Xenopus laevis LOC108719847 (Supervillin isoform X9)

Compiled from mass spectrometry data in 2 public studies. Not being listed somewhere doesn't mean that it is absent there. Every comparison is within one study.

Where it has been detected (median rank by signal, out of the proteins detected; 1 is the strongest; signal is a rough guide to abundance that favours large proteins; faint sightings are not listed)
- oocytes	#1300 of 5100 (1 study)

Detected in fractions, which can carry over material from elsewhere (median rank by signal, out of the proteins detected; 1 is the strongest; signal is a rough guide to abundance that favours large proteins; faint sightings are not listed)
- egg extract, chromatin	#72 of 460 (1 study)

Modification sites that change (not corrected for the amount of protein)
- S330 phosphorylation (A0A8J1L1A7): progesterone-matured Xenopus laevis oocytes injected with HA-TRIM21 mRNA | Gwl depletion vs control antibody, 4 h after germinal vesicle breakdown | quantified only in control GVBD+4h (n=5)
- T883 phosphorylation (A0A8J1L1A7): progesterone-matured Xenopus laevis oocytes injected with HA-TRIM21 mRNA | Gwl depletion vs control antibody, 4 h after germinal vesicle breakdown | 4.3-fold lower (n=5)
- T898 phosphorylation (A0A8J1L1A7): progesterone-matured Xenopus laevis oocytes injected with HA-TRIM21 mRNA | Gwl depletion vs control antibody, at germinal vesicle breakdown | 12-fold lower (n=5)
- T899 phosphorylation (A0A8J1L1A7): progesterone-matured Xenopus laevis oocytes injected with HA-TRIM21 mRNA | Gwl depletion vs control antibody, at germinal vesicle breakdown | 11-fold lower (n=5)